**Arabidopsis thaliana At2g03505 At2g03505 [AT2G03505]**

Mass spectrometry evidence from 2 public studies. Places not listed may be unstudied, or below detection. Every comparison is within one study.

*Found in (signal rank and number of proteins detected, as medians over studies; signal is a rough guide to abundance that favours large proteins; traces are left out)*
  seed: #3900 of 7800 (1 study)

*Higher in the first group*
  nitrogen starvation vs control with nitrogen, in atg5 knockout — Arabidopsis thaliana plants — quantified only in atg5 N starvation (n=4)
  nitrogen starvation vs control with nitrogen, in atg7 knockout — Arabidopsis thaliana plants — quantified only in atg7 N starvation (n=4)
  nitrogen starvation vs control with nitrogen, in atg8 nine-gene mutant — Arabidopsis thaliana plants — quantified only in atg8 N starvation (n=4)